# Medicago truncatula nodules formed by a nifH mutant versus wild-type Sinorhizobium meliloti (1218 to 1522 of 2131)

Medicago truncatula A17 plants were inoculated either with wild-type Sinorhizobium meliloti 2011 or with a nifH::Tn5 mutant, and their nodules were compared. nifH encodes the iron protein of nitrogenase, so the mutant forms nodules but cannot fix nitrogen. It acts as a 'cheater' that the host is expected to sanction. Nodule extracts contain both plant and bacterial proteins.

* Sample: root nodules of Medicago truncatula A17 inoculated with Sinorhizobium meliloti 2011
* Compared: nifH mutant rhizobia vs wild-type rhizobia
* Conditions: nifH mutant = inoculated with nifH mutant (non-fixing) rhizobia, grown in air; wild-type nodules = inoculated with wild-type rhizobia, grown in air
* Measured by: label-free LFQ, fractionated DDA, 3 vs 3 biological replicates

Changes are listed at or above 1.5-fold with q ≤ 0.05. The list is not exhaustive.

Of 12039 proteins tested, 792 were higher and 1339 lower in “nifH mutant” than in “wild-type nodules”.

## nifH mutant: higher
Histone H2B (MTR_4g063240): 1.6×, 3/3 agree, q=0.02; Proliferating cell nuclear antigen (25490757): 1.6×, 3/3 agree, q=0.01; Glutathione peroxidase (MTR_7g094600): 1.6×, 3/3 agree, q=0.005; Phosphoinositide phospholipase C (11415837): 1.6×, 3/3 agree, q=0.02; Alkaline phytoceramidase (11441439): 1.6×, 3/3 agree, q=0.01; Ammonium transporter (11425490): 1.6×, 3/3 agree, q=0.009; Fructose-1,6-bisphosphatase, cytosolic (25496103): 1.6×, 3/3 agree, q=0.02; Putative nucleotide-binding alpha-beta plait domain-containing protein (11440749): 1.6×, 3/3 agree, q=0.02.
Glutathione S-transferase (25501802): 1.6×, 3/3 agree, q=0.02; C2H2-type zinc finger protein (MTR_2g093960): 1.6×, 3/3 agree, q=0.01; NADP-dependent alkenal double bond reductase (25500194): 1.6×, 3/3 agree, q=0.01; NAD(P)H dehydrogenase B2 (A0A072UUQ5): 1.6×, 3/3 agree, q=0.02; Acyl carrier protein (11426055): 1.6×, 3/3 agree, q=0.003; Multidrug resistance protein ABC transporter family protein (25488126): 1.6×, 3/3 agree, q=0.01; Phenylalanine ammonia-lyase (11434138): 1.6×, 3/3 agree, q=0.006; Calcium-binding EF-hand protein (A0A072UNG4): 1.6×, 3/3 agree, q=0.03.
Glutathione peroxidase (11427109): 1.6×, 3/3 agree, q=0.01; Stress responsive A/B barrel domain protein (G7JS72): 1.6×, 3/3 agree, q=0.006; Histone H3 (25502181): 1.6×, 2/2 agree, q=0.03; DUF946 family protein (25486985): 1.6×, 3/3 agree, q=0.007; Tryptophan synthase (11446499): 1.6×, 3/3 agree, q=0.04; Dol-P-Glc:Glc(2)Man(9)GlcNAc(2)-PP-Dol alpha-1,2-glucosyltransferase (11413460): 1.6×, 2/2 agree, q=0.04; Putative acyl-CoA dehydrogenase (ID:35965974) from Sinorhizobium meliloti: 1.6×, 3/3 agree, q=0.04; Receptor-like kinase theseus protein (G7JSL9): 1.6×, 3/3 agree, q=0.02.
Cyclin-dependent kinases regulatory subunit (11418778): 1.6×, 3/3 agree, q=0.008; UDP-glucosyltransferase family protein (11406007): 1.6×, 3/3 agree, q=0.009; Putative NAD(P)H oxidase (H(2)O(2)-forming) (G7J2Q7): 1.6×, 3/3 agree, q=0.01; COX assembly mitochondrial protein (11406724): 1.6×, 3/3 agree, q=0.02; Calcium-transporting ATPase (MTR_8g090125): 1.6×, 3/3 agree, q=0.02; Phospholipid/glycerol acyltransferase family protein (G7KQU5): 1.6×, 3/3 agree, q=0.005; Putative FMN-binding split barrel, cellular repressor of E1A-stimulated protein (CREG) (25498066): 1.6×, 3/3 agree, q=0.008; Phospholipid-transporting ATPase (11444387): 1.6×, 3/3 agree, q=0.02.
hypothetical protein (ID:35968460) from Sinorhizobium meliloti: 1.6×, 3/3 agree, q=0.01; LRR receptor-like kinase family protein (11439975): 1.6×, 3/3 agree, q=0.02; Putative sterile alpha motif/pointed domain-containing protein (11442905): 1.6×, 3/3 agree, q=0.03; Subtilisin-like serine protease (25499965): 1.6×, 3/3 agree, q=0.01; Linker histone H1 and h5 family protein (25496745): 1.6×, 3/3 agree, q=0.003; 3-oxo-5-alpha-steroid 4-dehydrogenase (A0A072TW90): 1.6×, 3/3 agree, q=0.005; Transcription factor TFIID protein (B7FMY1): 1.6×, 3/3 agree, q=0.02; EF hand calcium-binding family protein (11431653): 1.6×, 3/3 agree, q=0.04.
60S ribosomal protein L38A (G7JEV4): 1.6×, 2/2 agree, q=0.05; Putative aminoacyltransferase, E1 ubiquitin-activating enzyme (25494002): 1.6×, 3/3 agree, q=0.01; Glutathione S-transferase (11409926): 1.6×, 3/3 agree, q=0.02; EF hand calcium-binding family protein (11440276): 1.6×, 3/3 agree, q=0.02; Putative rubber elongation factor (11423939): 1.6×, 3/3 agree, q=0.007; hypothetical protein (ID:35967283) from Sinorhizobium meliloti: 1.6×, 3/3 agree, q=0.03; Peroxidase (25484508): 1.6×, 3/3 agree, q=0.04; Mediator of RNA polymerase II transcription subunit 18 (I3SRG1): 1.6×, 3/3 agree, q=0.04.
GDSL-like lipase/acylhydrolase (11433462): 1.6×, 3/3 agree, q=0.01; Nodulin-like protein (11445692): 1.6×, 3/3 agree, q=0.01; hypothetical protein (ID:35967220) from Sinorhizobium meliloti: 1.6×, 3/3 agree, q=0.03; Peroxidase (11441645): 1.6×, 3/3 agree, q=0.04; GT4 (11429236): 1.6×, 3/3 agree, q=0.01; Ninja-family protein AFP1 (MTR_5g045370): 1.6×, 3/3 agree, q=0.05; Betaine aldehyde dehydrogenase (A0A072UZ53): 1.6×, 3/3 agree, q=0.03; Putative cytochrome c (ID:35934860) from Sinorhizobium meliloti: 1.6×, 3/3 agree, q=0.02.
NBS-LRR resistance protein (11412177): 1.6×, 3/3 agree, q=0.02; Putative nucleotidyltransferase (B7FLD4): 1.6×, 3/3 agree, q=0.02; Putative Longin-like domain-containing protein (25488137): 1.6×, 3/3 agree, q=0.04; RNA-binding (RRM/RBD/RNP motif) family protein (11413936): 1.6×, 3/3 agree, q=0.03; Putative sphinganine-1-phosphate aldolase (11437795): 1.6×, 3/3 agree, q=0.005; Receptor-like serine/threonine-protein kinase (11406881): 1.6×, 3/3 agree, q=0.03; Enoyl-(Acyl carrier) reductase (MTR_1g068955): 1.6×, 3/3 agree, q=0.006; hypothetical protein (ID:35965916) from Sinorhizobium meliloti: 1.6×, 3/3 agree, q=0.02.
Disease resistance protein (TIR-NBS-LRR class) (G7JDC6): 1.6×, 3/3 agree, q=0.04; Peroxidase (11411139): 1.6×, 3/3 agree, q=0.02; Plastocyanin-like domain protein (A0A072V387): 1.6×, 3/3 agree, q=0.05; Nodule Cysteine-Rich (NCR) secreted peptide (MTR_1g010310): 1.6×, 3/3 agree, q=0.02; Uncharacterized protein (11445207): 1.6×, 3/3 agree, q=0.03; Putative diacylglycerol O-acyltransferase (11425403): 1.6×, 3/3 agree, q=0.03; Transducin family protein/WD-40 repeat protein (G7K577): 1.6×, 3/3 agree, q=0.02; Arabinose ABC transporter,periplasmic solute-binding protein (araA) from Sinorhizobium meliloti: 1.6×, 3/3 agree, q=0.01.
Putative succinate dehydrogenase (Quinone) (25489552): 1.6×, 3/3 agree, q=0.02; Putative delta(14)-sterol reductase (25483897): 1.6×, 3/3 agree, q=0.02; Putative transferase (25485356): 1.6×, 3/3 agree, q=0.04; Plastid lipid-associated protein (I3SSW0): 1.6×, 3/3 agree, q=0.009; Tyrosine sulfotransferase-like protein (A0A072UVZ8): 1.6×, 3/3 agree, q=0.03; Isoflavone reductase (IFR2): 1.6×, 3/3 agree, q=0.02; Clathrin light chain (25493188): 1.6×, 3/3 agree, q=0.03; Pathogenesis-related thaumatin family protein (11428804): 1.6×, 3/3 agree, q=0.03.
40S ribosomal protein S12 (11433925): 1.6×, 3/3 agree, q=0.03; LRR receptor-like kinase plant-like protein (A0A072TL56): 1.6×, 3/3 agree, q=0.02; Cytochrome P450 family protein (11435864): 1.6×, 3/3 agree, q=0.01; Defensin-like protein (I3SZ44): 1.6×, 3/3 agree, q=0.04; Endoplasmic reticulum-type calcium-transporting ATPase (A0A072TP30): 1.6×, 3/3 agree, q=0.02; Tyrosine kinase family protein (25480605): 1.6×, 3/3 agree, q=0.01; LAG1 longevity assurance-like protein (MTR_5g049240): 1.6×, 3/3 agree, q=0.02; Capsule polysaccharide exporter (rkpU) from Sinorhizobium meliloti: 1.6×, 3/3 agree, q=0.005.
Cinnamyl alcohol dehydrogenase-like protein (MTR_8g092630): 1.6×, 3/3 agree, q=0.02; Fungal proteinase A, aspartic proteinase superfamily protein (G7KWF0): 1.6×, 3/3 agree, q=0.02; Cellulose synthase-like protein D3 (25484392): 1.6×, 3/3 agree, q=0.04; Phospholipase A1 (11444700): 1.6×, 3/3 agree, q=0.03; Putative major facilitator superfamily (11408546): 1.6×, 3/3 agree, q=0.006; Mal D 1-associated protein (25499512): 1.6×, 3/3 agree, q=0.02; Cellulose synthase E1-like protein (G7IV17): 1.6×, 3/3 agree, q=0.01; LRR receptor-like kinase (MTR_3g062590): 1.6×, 3/3 agree, q=0.006.
ABC transporter (11406935): 1.6×, 3/3 agree, q=0.03; Sulfite exporter TauE/SafE family protein (A0A072U4M3): 1.6×, 3/3 agree, q=0.05; Dof-type zinc finger DNA-binding family protein (MTR_8g027295): 1.6×, 3/3 agree, q=0.008; DNA-directed RNA polymerase II 8.2 kDa protein (G7K088): 1.6×, 3/3 agree, q=0.02; Lipid phosphate phosphatase-like protein (25485465): 1.6×, 3/3 agree, q=0.01; Hypothetical protein (ID:35966838) from Sinorhizobium meliloti: 1.6×, 3/3 agree, q=0.01; Glycerol-3-phosphate acyltransferase (11446320): 1.6×, 3/3 agree, q=0.02; Putative outer membrane secretion protein (tolC) from Sinorhizobium meliloti: 1.6×, 3/3 agree, q=0.02.
Putative tyrosine-protein kinase ephrin type A/B receptor (MTR_3g110460): 1.6×, 3/3 agree, q=0.03; Linker histone H1 and h5 family protein (25484335): 1.6×, 3/3 agree, q=0.02; Glycosyltransferase (25500973): 1.6×, 3/3 agree, q=0.005; Carboxypeptidase (25494126): 1.6×, 3/3 agree, q=0.02; C2 and GRAM domain plant-like protein (11405928): 1.6×, 3/3 agree, q=0.03; Adenosylhomocysteinase (AHC2): 1.6×, 3/3 agree, q=0.01; Putative soyasaponin III rhamnosyltransferase (11441561): 1.6×, 3/3 agree, q=0.01; Man1-Src1p-carboxy-terminal domain protein (11435928): 1.5×, 3/3 agree, q=0.05.
Folate gamma-glutamyl hydrolase (G7ITE2): 1.5×, 3/3 agree, q=0.03; Germin-like protein (11419921): 1.5×, 3/3 agree, q=0.03; GroES chaperonin (11423954): 1.5×, 3/3 agree, q=0.03; Pectinesterase/pectinesterase inhibitor (11442613): 1.5×, 3/3 agree, q=0.01; Aquaporin protein PIP1 (PIP1): 1.5×, 3/3 agree, q=0.04; Putative tetratricopeptide-like helical domain, chromatid cohesion factor MAU2 (11430059): 1.5×, 3/3 agree, q=0.02; Lactoylglutathione lyase (25486173): 1.5×, 3/3 agree, q=0.01; Acyl-coenzyme A oxidase (G7JHR0): 1.5×, 3/3 agree, q=0.03.
Putative sugar uptake ABC transporter periplasmic solute-binding protein precursor (ID:35937934) from Sinorhizobium meliloti: 1.5×, 3/3 agree, q=0.01; 60S acidic ribosomal protein (25483860): 1.5×, 3/3 agree, q=0.01; Putative sugar uptake ABC transporter ATP-binding protein (ID:35937938) from Sinorhizobium meliloti: 1.5×, 3/3 agree, q=0.04; Polyketide cyclase/dehydrase and lipid transporter (11432511): 1.5×, 3/3 agree, q=0.02; Drug resistance transporter-like ABC domain protein (11424645): 1.5×, 3/3 agree, q=0.007; putative L-aspartate oxidase (nadB) from Sinorhizobium meliloti: 1.5×, 3/3 agree, q=0.01; Always EARLY-like protein (G7JKB2): 1.5×, 3/3 agree, q=0.03; Putative polyol ABC transporter,periplasmic solute-binding component (ID:35968223) from Sinorhizobium meliloti: 1.5×, 3/3 agree, q=0.03.
Putative tripeptidyl-peptidase II (G7L7W3): 1.5×, 3/3 agree, q=0.02; Putative WEB family protein (11418160): 1.5×, 3/3 agree, q=0.02; Cu/Zn-superoxide dismutase copper chaperone (11407925): 1.5×, 3/3 agree, q=0.009; Carboxypeptidase (11440727): 1.5×, 3/3 agree, q=0.03; Putative transcription factor SBP family (A0A072V7X4): 1.5×, 3/3 agree, q=0.04; Gamma-glutamyltranspeptidase (G7KHZ7): 1.5×, 3/3 agree, q=0.02; Putative nucleotide-binding alpha-beta plait domain, RNPS1, RNA recognition (11406805): 1.5×, 3/3 agree, q=0.008; Ribosomal protein S1 (11422070): 1.5×, 3/3 agree, q=0.02.
Exosome complex exonuclease RRP41 (11410037): 1.5×, 3/3 agree, q=0.05; Putative transcription factor C2H2 family (11435164): 1.5×, 3/3 agree, q=0.03; Peroxidase (11431785): 1.5×, 3/3 agree, q=0.01; Glycosyltransferase (25480162): 1.5×, 3/3 agree, q=0.04; General regulatory factor 2 (11406150): 1.5×, 3/3 agree, q=0.02; Peroxidase (25487914): 1.5×, 3/3 agree, q=0.05; Transmembrane amino acid transporter family protein (A0A072URQ7): 1.5×, 3/3 agree, q=0.03; Disease resistance protein (CC-NBS-LRR class) family protein (25497584): 1.5×, 3/3 agree, q=0.04.
NADH-ubiquinone oxidoreductase chain 3 (MTR_0082s0040): 1.5×, 2/2 agree, q=0.04; Uncharacterized protein (B7FJV8): 1.5×, 3/3 agree, q=0.03; Palmitoyl protein thioesterase family protein (25497457): 1.5×, 3/3 agree, q=0.03; High mobility group proteins HMG-I and HMG-Y (11409630): 1.5×, 3/3 agree, q=0.03; Multidrug resistance protein ABC transporter family protein (G7IP56): 1.5×, 3/3 agree, q=0.006; Aspartate/glutamate/uridylate kinase family protein, putative (11425045): 1.5×, 3/3 agree, q=0.03; Putative thioredoxin-like protein (11419588): 1.5×, 3/3 agree, q=0.02; RING-type E3 ubiquitin transferase (11440895): 1.5×, 3/3 agree, q=0.02.
hypothetical protein (ID:35919915) from Sinorhizobium meliloti: 1.5×, 3/3 agree, q=0.04.

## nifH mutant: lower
Glycerone kinase (ID:35935158): 1.9×, 3/3 agree, q=0.006; putative chromosome partitioning protein ParB (parB): 1.9×, 3/3 agree, q=0.003; putative aspartokinase (lysC): 1.9×, 3/3 agree, q=0.001; hypothetical protein (ID:35966293): 1.9×, 3/3 agree, q=0.007; Peroxidase (ID:35937230): 1.9×, 3/3 agree, q=0.009; hypothetical protein (ID:35967968): 1.9×, 3/3 agree, q=0.006; Putative cAMP-binding protein-catabolite gene activator (ID:35965874): 1.9×, 3/3 agree, q=0.01; putative cold shock transcription regulator (cspA2): 1.9×, 3/3 agree, q=0.03; Putative D-fucose,pyruvic acid or L-fucose ABC transporter,ATP-binding component (ID:35965281): 1.9×, 3/3 agree, q=0.02; putative peptide chain release factor RF-3 protein (prfC): 1.9×, 3/3 agree, q=0.003; Putative enoyl-CoA hydratase (ID:35938130): 1.9×, 3/3 agree, q=0.008; Nodule Cysteine-Rich (NCR) secreted peptide (MTR_3g084820) from Medicago truncatula: 1.9×, 2/2 agree, q=0.007; Hypothetical protein (ID:35966083): 1.9×, 3/3 agree, q=0.02.
hypothetical protein (ID:35966434): 1.9×, 3/3 agree, q=0.002; Basic blue-like protein (25489753) from Medicago truncatula: 1.9×, 3/3 agree, q=0.01; Nodule-specific Glycine Rich Peptide (11406067) from Medicago truncatula: 1.9×, 3/3 agree, q=0.002; Hypothetical protein (ID:35967741): 1.9×, 3/3 agree, q=0.007; hypothetical protein (ID:35968367): 1.9×, 3/3 agree, q=0.005; Hypothetical protein (ID:35967435): 1.9×, 3/3 agree, q=0.002; putative acetylglutamate kinase (NAG kinase) (argB): 1.9×, 3/3 agree, q=0.002; Putative peptide-binding periplasmic ABC transporter (ID:35967851): 1.9×, 3/3 agree, q=0.002; putative D-methionine transport system permease protein MetI (metI): 1.9×, 3/3 agree, q=0.006; putative 1-deoxy-D-xylulose 5-phosphate reductoisomerase (dxr): 1.9×, 3/3 agree, q=0.006; Hypothetical protein (ID:35967802): 1.9×, 2/2 agree, q=0.03; Transcriptional repressor of the hydroxyproline uptake system HypMNPQ (hypR): 1.9×, 3/3 agree, q=0.003; Putative GTP pyrophosphokinase (ATP:GTP 3-pyrophosphotransferase) (relA): 1.9×, 3/3 agree, q=0.004.
FixM flavoprotein oxidoreductase (fixM): 1.9×, 3/3 agree, q=0.006; Poly-beta-hydroxybutyrate polymerase (phbC): 1.9×, 3/3 agree, q=0.001; putative tryptophan synthase beta chain (trpB): 1.9×, 3/3 agree, q=0.002; Chaperone DnaJ domain protein (G7K481) from Medicago truncatula: 1.9×, 3/3 agree, q=0.002; putative transmembrane protein (ID:35966828): 1.9×, 3/3 agree, q=0.005; putative single-strand binding protein (ssb): 1.9×, 3/3 agree, q=0.005; putative AMP nucleosidase (amn): 1.9×, 3/3 agree, q=0.005; Putative nicotinate phosphoribosyltransferase (pncB): 1.9×, 3/3 agree, q=0.01; BAG family molecular chaperone regulator 5 (11410732) from Medicago truncatula: 1.9×, 3/3 agree, q=0.01; putative signal peptide protein (ID:35973224): 1.9×, 3/3 agree, q=0.01; Putative glycosyl transferase (ID:35936421): 1.9×, 3/3 agree, q=0.01; hypothetical protein (ID:35968070): 1.9×, 3/3 agree, q=0.02; hypothetical protein (ID:35967607): 1.9×, 3/3 agree, q=0.007.
putative ATP-dependent CLP protease ATP-binding subunit (clpA): 1.9×, 3/3 agree, q=0.001; Putative fatty-acid-CoA ligase (ID:35967509): 1.9×, 3/3 agree, q=0.02; LRR receptor-like kinase family protein (11437332) from Medicago truncatula: 1.9×, 2/2 agree, q=0.02; Vitamin B12-dependent ribonucleotide reductase (nrdJ): 1.9×, 3/3 agree, q=0.001; Yos1-like protein (MTR_4g019160) from Medicago truncatula: 1.9×, 3/3 agree, q=0.03; Universal stress family protein (11413895) from Medicago truncatula: 1.9×, 3/3 agree, q=0.01; Bifunctional: proline dehydrogenase and delta-1-pyrroline-5-carboxylate dehydrogenase (putA): 1.9×, 3/3 agree, q=0.001; FixJ response regulator (fixJ): 1.9×, 3/3 agree, q=0.03; Starch synthase, chloroplastic/amyloplastic (MTR_4g094595) from Medicago truncatula: 1.9×, 3/3 agree, q=0.001; putative adenylate/guanylate cyclase (cyaF2): 1.9×, 3/3 agree, q=0.002; Putative cold shock transcription regulator (cspA5): 1.9×, 3/3 agree, q=0.008; putative ferrochelatase (hemH): 1.9×, 3/3 agree, q=0.003; putative phosphoribosylformyl glycinamidine synthase I (purQ): 1.9×, 3/3 agree, q=0.003.
putative translation initiation factor IF-3 protein (infC): 1.9×, 3/3 agree, q=0.002; Putative NDP-hexose 3-C-methyltransferase (ID:35937620): 1.9×, 3/3 agree, q=0.003; putative DNA mismatch repair protein (mutS): 1.9×, 3/3 agree, q=0.004; Myb/SANT-like DNA-binding domain protein (25499370) from Medicago truncatula: 1.9×, 3/3 agree, q=0.006; Membrane-bound lytic murein transglycosylase B (mltB1): 1.9×, 3/3 agree, q=0.004; Putative tetraacyldisaccharide 4-kinase (lpxK): 1.9×, 3/3 agree, q=0.002; hypothetical protein (ID:35966718): 1.9×, 3/3 agree, q=0.005; putative phenylalanyl-tRNA synthetase beta chain (pheT): 1.9×, 3/3 agree, q=0.003; Putative aminotransferase (ID:35967874): 1.9×, 3/3 agree, q=0.006; hypothetical protein (ID:35919207): 1.9×, 3/3 agree, q=0.01; putative 50S ribosomal protein L5 (rplE): 1.9×, 3/3 agree, q=0.002; putative geranyltranstransferase (ispA): 1.9×, 3/3 agree, q=0.005; putative NADH-ubiquinone oxidoreductase (ID:35965694): 1.9×, 3/3 agree, q=0.002.
Cysteine-rich receptor-kinase-like protein (G7J6M8) from Medicago truncatula: 1.9×, 3/3 agree, q=0.003; putative Peptidyl-dipeptidase Dcp (dcp): 1.9×, 3/3 agree, q=0.002; putative response regulator (ragA): 1.9×, 3/3 agree, q=0.007; putative uridylate kinase (pyrH): 1.9×, 3/3 agree, q=0.002; Putative transferase (G7K2Y5) from Medicago truncatula: 1.9×, 3/3 agree, q=0.002; Putative three-component sensor histidine kinase,involved in exopolysaccharide production,motility and membrane stress response (emmB): 1.9×, 2/2 agree, q=0.04; Altronate hydrolase,UxaA family (ID:35965278): 1.9×, 3/3 agree, q=0.02; Acetamidase/formamidase, putative (25493523) from Medicago truncatula: 1.9×, 3/3 agree, q=0.005; putative molybdopterin-guanine dinucleotide biosynthesis protein (mobB): 1.9×, 3/3 agree, q=0.05; Putative Acid phosphatase (11431124) from Medicago truncatula: 1.9×, 3/3 agree, q=0.04; Pathogenesis-like protein (G7ITG5) from Medicago truncatula: 1.8×, 3/3 agree, q=0.006; Pyruvate dehydrogenase E1 component alpha subunit (pdhA): 1.8×, 3/3 agree, q=0.002; Inositol monophosphatase family protein (ID:35967633): 1.8×, 3/3 agree, q=0.01.
Trypsin inhibitor, putative (MTR_7g077350) from Medicago truncatula: 1.8×, 3/3 agree, q=0.006; Hypothetical protein (ID:35965300): 1.8×, 3/3 agree, q=0.007; aldo/keto reductase (ID:35917152): 1.8×, 3/3 agree, q=0.02; putative dihydroorotate dehydrogenase (dihydroorotate oxidase) (pyrD): 1.8×, 3/3 agree, q=0.002; putative glycyl-tRNA synthetase alpha chain (glyQ): 1.8×, 3/3 agree, q=0.002; Putative hydroxyacylglutathione hydrolase (glyoxalase II) (GLX II) protein (gloB): 1.8×, 3/3 agree, q=0.003; Glycoside hydrolase, family 19 (11446816) from Medicago truncatula: 1.8×, 3/3 agree, q=0.004; Isochorismatase family protein (ID:35920566): 1.8×, 3/3 agree, q=0.005; Ribulose bisphosphate carboxylase/oxygenase activase (A0A072UYT5) from Medicago truncatula: 1.8×, 2/2 agree, q=0.04; Inositol-1-monophosphatase family protein (ID:35968960): 1.8×, 3/3 agree, q=0.004; putative holliday junction DNA helicase (ruvA): 1.8×, 2/2 agree, q=0.04; Putative para-aminobenzoate synthase component 1 (pabB): 1.8×, 3/3 agree, q=0.007; Putative amino acid-binding periplasmic protein precursor (ID:35965961): 1.8×, 3/3 agree, q=0.006.
hypothetical protein (ID:35967760): 1.8×, 3/3 agree, q=0.01; Xanthine dehydrogenase (xdhA2): 1.8×, 3/3 agree, q=0.02; Putative octaprenyl-diphosphate synthase (ispB): 1.8×, 3/3 agree, q=0.003; putative galactonate dehydratase (dgoA): 1.8×, 3/3 agree, q=0.009; putative molybdenum cofactor biosynthesis protein (moaA): 1.8×, 3/3 agree, q=0.002; Import inner membrane translocase subunit TIM22 (G7JSS1) from Medicago truncatula: 1.8×, 3/3 agree, q=0.003; Major intrinsic protein (MIP) family transporter (G7L7B6) from Medicago truncatula: 1.8×, 3/3 agree, q=0.003; Putative MRP-related protein (ID:35966356): 1.8×, 3/3 agree, q=0.004; putative 50S ribosomal protein L3 (rplC): 1.8×, 3/3 agree, q=0.007; Putative ribosomal large subunit pseudouridine synthase (rluD): 1.8×, 3/3 agree, q=0.007; Putative succinate-semialdehyde dehydrogenase (NAD(P)+) protein (gabD2): 1.8×, 3/3 agree, q=0.004; CBS/octicosapeptide/phox/Bemp1 (PB1) domain protein (G7J2M9) from Medicago truncatula: 1.8×, 3/3 agree, q=0.001; Putative oxidoreductase transmembrane protein (ID:35965652): 1.8×, 3/3 agree, q=0.004.
Beta-galactosidase (G7I5V0) from Medicago truncatula: 1.8×, 3/3 agree, q=0.004; Hypothetical protein (ID:35968286): 1.8×, 2/2 agree, q=0.03; putative alanyl-tRNA synthetase (alaS2): 1.8×, 3/3 agree, q=0.003; Capsanthin/capsorubin synthase, chromoplast protein (11417046) from Medicago truncatula: 1.8×, 3/3 agree, q=0.005; hypothetical protein (ID:35965863): 1.8×, 3/3 agree, q=0.02; hypothetical protein (ID:35938052): 1.8×, 3/3 agree, q=0.003; Cellulose synthase-like protein (11424821) from Medicago truncatula: 1.8×, 3/3 agree, q=0.01; putative quinone oxidoreductase (qor): 1.8×, 3/3 agree, q=0.004; Metallo-beta-lactamase superfamily protein (ID:35918812): 1.8×, 3/3 agree, q=0.002; putative phenylalanyl-tRNA synthetase alpha chain (pheS): 1.8×, 3/3 agree, q=0.007; Anthranilate synthase (trpE): 1.8×, 3/3 agree, q=0.001; putative methionyl-tRNA formyltransferase (fmt): 1.8×, 3/3 agree, q=0.002; Pyruvate dehydrogenase E1 component beta subunit (pdhB): 1.8×, 3/3 agree, q=0.001.
Cytochrome C-type biogenesis transmembrane protein (cycL): 1.8×, 3/3 agree, q=0.004; Import inner membrane translocase subunit TIM44 (ID:35965264): 1.8×, 3/3 agree, q=0.002; putative transmembrane protein (ID:35966326): 1.8×, 3/3 agree, q=0.007; hypothetical protein (ID:35967359): 1.8×, 3/3 agree, q=0.003; Putative fructose ABC-type transport system,ATPase component (frcA): 1.8×, 3/3 agree, q=0.003; Transcription regulator GntR family (ID:35968627): 1.8×, 3/3 agree, q=0.009; putative alcohol dehydrogenase (adhA2): 1.8×, 3/3 agree, q=0.008; putative mannitol 2-dehydrogenase (mtlK): 1.8×, 3/3 agree, q=0.009; Lipoxygenase (G7LIZ2) from Medicago truncatula: 1.8×, 3/3 agree, q=0.04; Methylenetetrahydrofolate--tRNA-(uracil-5-)- methyltransferase (trmFO): 1.8×, 3/3 agree, q=0.005; putative thymidylate synthase (thyA): 1.8×, 3/3 agree, q=0.004; putative D-ribulose-5-phosphate 3-epimerase (rpe): 1.8×, 3/3 agree, q=0.02; Putative acetyltransferase (ID:35966320): 1.8×, 3/3 agree, q=0.003.
putative N-5-phosphoribosylanthranilate isomerase (trpF): 1.8×, 3/3 agree, q=0.003; putative 50S ribosomal protein L16 (rplP): 1.8×, 3/3 agree, q=0.01; putative octanoyltransferase (lipB): 1.8×, 3/3 agree, q=0.005; Nodule Cysteine-Rich (NCR) secreted peptide (11445168) from Medicago truncatula: 1.8×, 2/2 agree, q=0.02; putative DNA gyrase subunit B (gyrB): 1.8×, 3/3 agree, q=0.002; Peptide/nitrate transporter plant (25502802) from Medicago truncatula: 1.8×, 3/3 agree, q=0.004; putative DNA helicase II (uvrD1): 1.8×, 3/3 agree, q=0.004; hypothetical protein (ID:35968874): 1.8×, 3/3 agree, q=0.007; MFS-type transport protein (ID:35967632): 1.8×, 3/3 agree, q=0.004; Polyadenylate-binding protein II (MTR_1g073000) from Medicago truncatula: 1.8×, 3/3 agree, q=0.003; putative ribokinase (rbsK): 1.8×, 3/3 agree, q=0.002; Putative heat shock protein (ID:35966608): 1.8×, 3/3 agree, q=0.007; Nitrogen assimilation regulatory protein (ntrC): 1.8×, 3/3 agree, q=0.003.
putative DNA polymerase I (polA): 1.8×, 3/3 agree, q=0.003; hypothetical protein (ID:35966753): 1.8×, 3/3 agree, q=0.004; RNA polymerase sigma factor (Sigma-32) (rpoH1): 1.8×, 3/3 agree, q=0.002; Putative cyclohexadienyl dehydrogenase and ADH prephenate dehydrogenase (tyrC): 1.8×, 3/3 agree, q=0.007; Aspartate aminotransferase A (transaminase) (aatA): 1.8×, 3/3 agree, q=0.002; NosZ nitrous oxide reductase (nosZ): 1.8×, 3/3 agree, q=0.004; Putative 2-dehydro-3-deoxygalactonokinase (dgoK1): 1.8×, 3/3 agree, q=0.02; putative phosphoribosylaminoimidazole-succinocarboxamide synthase (SAICAR synthetase) (purC): 1.8×, 3/3 agree, q=0.003; putative homospermidine synthase (hss): 1.8×, 3/3 agree, q=0.002.